**DCLRE1C, Protein artemis in Homo sapiens**

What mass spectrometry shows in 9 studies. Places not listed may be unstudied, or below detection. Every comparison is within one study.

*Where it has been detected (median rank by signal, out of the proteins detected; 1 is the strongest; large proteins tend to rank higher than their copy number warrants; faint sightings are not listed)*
* MM.1S cells — #5200 of 8300 (1 study)
* OCI-Ly1 cells — #5200 of 7900 (1 study)
* Huh7 cells — #7100 of 11000 (1 study)

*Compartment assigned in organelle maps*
* nucleus — NCI-H1568 cells, NCI-H1975 cells, NCI-H2009 cells, NCI-H727 cells
* nucleus/chromatin — U2OS cells

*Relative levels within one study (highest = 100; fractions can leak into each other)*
* HCC1143 cells 100, T47D cells 97, BT-20 cells 82, HCC1419 cells 65, down to MCF7 cells 56

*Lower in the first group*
* EBV infection (2 days) vs uninfected, in primary B cells isolated from human peripheral blood and cultured: 1.6-fold (n=3)
* EBV infection (7 days) vs uninfected, in primary B cells isolated from human peripheral blood and cultured: 1.4-fold (n=3)
* EBV infection (14 days) vs uninfected, in primary B cells isolated from human peripheral blood and cultured: 1.6-fold (n=3)
* EBV infection (28 days) vs uninfected, in primary B cells isolated from human peripheral blood and cultured: 1.8-fold (n=3)

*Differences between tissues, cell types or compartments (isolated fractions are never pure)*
* membrane/organelle fraction vs cytosol, resting cells, in Homo sapiens CD4+ T cells: 1.6-fold higher (n=3)

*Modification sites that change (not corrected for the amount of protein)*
* S518 phosphorylation (Q96SD1): 10% serum (10 min) vs untreated, in human ML-1 cells: 2.6-fold lower (n=4)
* S688 phosphorylation (Q96SD1): 10% serum (10 min) vs untreated, in human HaCaT cells: 10-fold higher (n=4)